Title: LOC100624333, Acyltransferase in Sus scrofa

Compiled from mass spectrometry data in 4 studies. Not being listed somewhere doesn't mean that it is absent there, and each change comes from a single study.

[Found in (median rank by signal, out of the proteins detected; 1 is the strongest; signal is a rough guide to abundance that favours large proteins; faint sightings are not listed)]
  liver	#740 of 3700 (2 studies, 680 to 800)
  kidney	#2000 of 3300 (1 study)

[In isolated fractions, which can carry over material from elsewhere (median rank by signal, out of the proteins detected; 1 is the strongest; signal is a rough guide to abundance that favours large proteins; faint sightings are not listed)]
  liver, microsomes	#340 of 1800 (1 study)

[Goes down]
  born to hyperglycemic mothers vs born to normoglycemic mothers — liver of 3-day-old wild-type piglets — 1.9x (n=9)